**TM4SF1 Transmembrane 4 L six family member 1 in Sus scrofa [A0A8D0WVS8]**

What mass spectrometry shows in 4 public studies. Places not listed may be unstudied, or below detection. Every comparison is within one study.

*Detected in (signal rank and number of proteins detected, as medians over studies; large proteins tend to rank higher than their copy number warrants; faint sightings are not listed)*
  pancreatic ductal organoids: no. 2700 of 8300 (1 study)
  pancreas: no. 4600 of 6900 (1 study)

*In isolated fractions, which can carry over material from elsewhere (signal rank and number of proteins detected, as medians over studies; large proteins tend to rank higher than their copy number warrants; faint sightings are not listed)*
  gastric parietal cells, tubulovesicles: no. 480 of 2400 (1 study)

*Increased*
  backfat of Ningxiang barrow pigs; 240 days vs 60 days of age: 1.6-fold (n=3)
  backfat of Ningxiang barrow pigs; 360 days vs 60 days of age: 1.4-fold (n=3)